## Rattus norvegicus Secisbp2l – SECIS binding protein 2-like [A0A8I6GIQ2]

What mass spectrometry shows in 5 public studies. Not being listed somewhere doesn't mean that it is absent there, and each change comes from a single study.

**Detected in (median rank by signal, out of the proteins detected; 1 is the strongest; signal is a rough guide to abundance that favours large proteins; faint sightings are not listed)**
- spinal cord — rank 3500 of 7100 (1 study)
- NR8383 cells — rank 3700 of 6000 (1 study)
- cultured neuronal cells — rank 3900 of 6300 (1 study)
- INS-1E cells — rank 7000 of 10000 (1 study)

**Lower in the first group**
- thapsigargin 200 nM (24 h) vs untreated [rat INS-1E insulinoma cells]: 1.6-fold (n=2)